## Zymomonas mobilis ZMO1717 – TonB family protein

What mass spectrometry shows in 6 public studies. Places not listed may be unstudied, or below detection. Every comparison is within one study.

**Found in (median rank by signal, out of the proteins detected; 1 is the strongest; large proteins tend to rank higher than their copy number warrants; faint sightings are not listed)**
cultured cells [rank 230 of 1500 (6 studies, 100 to 520)]

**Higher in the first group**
cellobiose-adapted growth vs glucose growth — cell pellets of Zymomonas mobilis ZM4 expressing Caulobacter crescentus glycosyl hydrolase GH3 — 1.9x (n=3)
cellobiose-adapted growth vs glucose growth — extracellular fraction (culture supernatant) of Zymomonas mobilis ZM4 expressing Caulobacter crescentus glycosyl hydrolase GH3 — 1.8x (n=3)
minimal vs rich medium, anaerobic, growth phase — Zymomonas mobilis ZM4 cells grown in minimal medium with glucose vs Zymomonas mobilis ZM4 cells grown in rich medium with glucose — 1.8x (n=3)
minimal vs rich medium, anaerobic, stationary phase — Zymomonas mobilis ZM4 cells grown in minimal medium with glucose vs Zymomonas mobilis ZM4 cells grown in rich medium with glucose — 2.7x (n=3)
0.3 M ethanol vs untreated minimal medium — Zymomonas mobilis ZM4 cultures grown anaerobically — 1.6x (n=3)

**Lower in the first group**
50% hydrolysate vs minimal medium — Zymomonas mobilis ZM4 cultures grown anaerobically — 2.5x (n=3)
100% hydrolysate vs minimal medium — Zymomonas mobilis ZM4 cultures grown anaerobically — 3.6x (n=3)
0.15 M isobutanol vs untreated minimal medium — Zymomonas mobilis ZM4 cultures grown anaerobically — 1.5x (n=4)